Title: AIM1L, Absent in melanoma 1-like protein in Homo sapiens [E9PIR9]

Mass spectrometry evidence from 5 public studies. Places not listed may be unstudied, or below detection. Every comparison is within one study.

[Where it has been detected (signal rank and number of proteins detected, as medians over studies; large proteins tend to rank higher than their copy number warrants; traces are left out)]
• SCC61 cells — #2300 of 3300 (1 study)
• cultured cancer cells — #5400 of 8300 (1 study)

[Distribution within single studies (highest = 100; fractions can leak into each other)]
• stomach cancer cell lines 100, urinary tract cancer cells 56, large intestine cancer cell lines 50, upper aerodigestive tract cancer cell lines 45, down to biliary tract cancer cell lines 4

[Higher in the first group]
• pancreatic cells differentiated in vitro from human embryonic stem cell line HUES8 | day 59 duct-like organoids vs day 13 pancreatic progenitors | 3.4× (n=3)
• human PaTu-8902 pancreatic cancer cells | 5 uM brequinar (24 h) vs DMSO | 1.3× (n=3)